Mus musculus Xrcc4 DNA repair protein XRCC4

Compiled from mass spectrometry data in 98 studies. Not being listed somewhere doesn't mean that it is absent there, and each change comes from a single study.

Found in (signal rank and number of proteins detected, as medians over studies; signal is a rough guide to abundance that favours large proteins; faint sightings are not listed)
* round spermatids [#1400 of 6100 (2 studies, 970 to 1800)]
* pancreatic cancer organoids [#1500 of 5100 (1 study)]
* testis [#1900 of 5900 (5 studies, 1600 to 4100)]
* late 2-cell embryo [#1900 of 5200 (2 studies, 1600 to 2100)]
* late 1-cell embryo [#2000 of 5200 (2 studies, 1900 to 2100)]
* MII oocytes [#2100 of 5200 (2 studies, 2000 to 2100)]
* immortalized macrophages [#2100 of 4900 (1 study)]
* MIN6 cells [#2800 of 8300 (1 study)]
* pancreatic epithelial cells [#2300 of 5400 (1 study)]
* thymus [#2800 of 7800 (3 studies, 2100 to 2800)]
* podocytes [#3000 of 7400 (1 study)]
* γδT17 cells [#2800 of 6100 (1 study)]
* activated CD4+ T cells [#2500 of 4600 (2 studies, 2400 to 2600)]
* full-grown oocytes [#2400 of 4200 (1 study)]
* cortical neurons [#3200 of 7000 (2 studies)]
* mIMCD3 cells [#2800 of 5400 (1 study)]
* spermatocytes [#3300 of 7000 (1 study)]
* NSC-34 cells [#3200 of 6300 (1 study)]
* B16-F10 cells [#3500 of 7400 (1 study)]
* Th2 cells [#3500 of 7200 (1 study)]
* Pfa1 cells [#2600 of 4100 (1 study)]
* CGR8 cells [#3200 of 6000 (1 study)]
* spermatogonia [#3800 of 7300 (1 study)]
* N9 microglia [#3600 of 6300 (1 study)]
* cortical astrocytes [#3600 of 6500 (1 study)]
* microglia [#3800 of 7000 (5 studies, 3500 to 5800)]
* pluripotent stem cells [#3800 of 7000 (1 study)]
* muscle stem cells [#3800 of 6900 (1 study)]
* spinal cord stem cell cultures [#3300 of 4900 (1 study)]
* colon epithelial cells [#3200 of 4700 (1 study)]
* NIH-3T3 cells [#4000 of 6800 (2 studies, 3500 to 4400)]
* mini-oocytes [#3800 of 6000 (1 study)]
* astrocytes [#3800 of 6100 (1 study)]
* embryonic stem cells [#3900 of 6400 (3 studies, 3600 to 4400)]
* tenocytes [#3900 of 6200 (1 study)]
* C2C12 cells [#4300 of 7200 (1 study)]
* retina [#4100 of 6500 (2 studies, 3300 to 4900)]
* T cells [#4000 of 6100 (1 study)]
* embryonic fibroblasts [#4300 of 6900 (8 studies, middle half 3500 to 4600)]
* hepatoma cells [#4800 of 8600 (1 study)]
* B cells [#4500 of 7500 (1 study)]
* posterior presomitic mesoderm [#4600 of 7800 (1 study)]
* lung [#5100 of 9700 (1 study)]
* BV-2 cells [#4100 of 6200 (3 studies, 3700 to 4500)]
* anterior presomitic mesoderm [#4700 of 7800 (1 study)]
* fibroblasts [#4800 of 7900 (1 study)]
* cortex [#4400 of 6700 (1 study)]
* MutuDC cells [#4300 of 6400 (1 study)]
* activated B cells [#4700 of 7800 (2 studies, 4100 to 5400)]
* somites [#4800 of 7800 (1 study)]
* CD4+ T cells [#4700 of 7500 (2 studies, 4100 to 5300)]
* ML-1 cells [#4500 of 7000 (1 study)]
* hippocampus [#4600 of 6800 (1 study)]
* CD8+ T cells [#4700 of 7100 (5 studies, 2300 to 5200)]
* cerebral cortex [#5200 of 8600 (1 study)]
* glomeruli [#5600 of 9700 (1 study)]
* IMG microglial cells [#5000 of 7800 (2 studies, 4500 to 5600)]
* striatum [#5400 of 8800 (1 study)]
* brain [#5500 of 8900 (4 studies, 4600 to 7300)]
* liver [#5500 of 8900 (3 studies, 5200 to 7200)]
* spinal cord macrophages [#5300 of 8400 (1 study)]
* bone marrow-derived macrophages [#5300 of 8000 (2 studies, 5100 to 5600)]
* kidney glomerulus [#5600 of 8800 (1 study)]
* forebrain [#5200 of 7600 (1 study)]
* kidney [#5600 of 8600 (2 studies, 4100 to 7200)]
* Hepa 1-6 cells [#5300 of 7800 (1 study)]
* colon [#5800 of 8800 (1 study)]

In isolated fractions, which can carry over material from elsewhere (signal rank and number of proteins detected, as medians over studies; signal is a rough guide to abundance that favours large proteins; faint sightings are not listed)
* pachytene/diplotene/diakinesis spermatocytes, chromatin [#600 of 2000 (1 study)]

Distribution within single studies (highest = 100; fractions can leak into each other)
* late 1-cell embryo 100, MII oocytes 99, late 2-cell embryo 96, 4-cell embryo 91, down to blastocyst 38
* microglia 100, BV-2 cells 48, cultured microglia 8
* fractions of neural stem cells: cytosol 100, whole 58, nucleus 35

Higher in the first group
* activated vs naive — primary B cells from mouse lymph nodes — 3.3x (n=3)
* LPS and IL-4 (24 h) vs naive — CD19+ B cells sorted from lymph nodes of adult C57BL/6 mice — 2.4x (n=3)
* CCl4 vs olive oil control — liver of male C57BL/6 mice — 1.4x (n=3)
* postnatal day 5 vs day 2 — oocytes isolated from mouse ovaries — 1.7x (n=6)
* early pachytene vs zygotene spermatocytes — sorted male germ cells from mouse testis — 1.9x (n=3)

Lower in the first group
* CYLD-deficient vs wild-type, day 3 of reprogramming — mouse embryonic fibroblasts and early iPSC colonies during reprogramming with Yamanaka factors — 1.8x (n=3)
* CYLD-deficient vs wild-type, day 4 of reprogramming — mouse embryonic fibroblasts and early iPSC colonies during reprogramming with Yamanaka factors — 1.6x (n=3)
* Elp3 knockout vs control, both with 50 nM rapamycin — mouse EPP2 pancreatic cancer cells with doxycycline-induced Cas9 — 1.6x (n=5)
* Pam3CSK4 (100 ng/mL, 6 h) vs untreated — immortalized bone-marrow-derived macrophages from mice — quantified only in Untreated (n=3)
* LPS (24 h) vs untreated — immortalized mouse macrophages (wild type) — 1.6x (n=3)
* LPS (24 h) vs untreated, in MARCKS knockout cells — immortalized mouse macrophages with CRISPR MARCKS knockout — 1.6x (n=3)
* NPLC0393 vs no NPLC0393, both with CCl4 — liver of male C57BL/6 mice — 1.4x (n=3)
* 4F mini-oocytes (day 21) vs in vivo fully grown oocytes — oocyte-like cells (mini-oocytes) induced in culture from mouse embryonic stem cells vs fully grown oocytes collected from ovaries of mice — 2.3x (n=3)
* 8F mini-oocytes (day 21) vs in vivo fully grown oocytes — oocyte-like cells (mini-oocytes) induced in culture from mouse embryonic stem cells vs fully grown oocytes collected from ovaries of mice — 2.9x (n=3)
* round spermatids vs late diplotene spermatocytes — sorted male germ cells from mouse testis — 1.8x (n=3)

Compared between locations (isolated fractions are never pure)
* nucleus vs whole cell input — mouse neural stem cells — 1.7x lower (n=4)
* nucleus vs cytosol — mouse neural stem cells — 3x lower (n=4)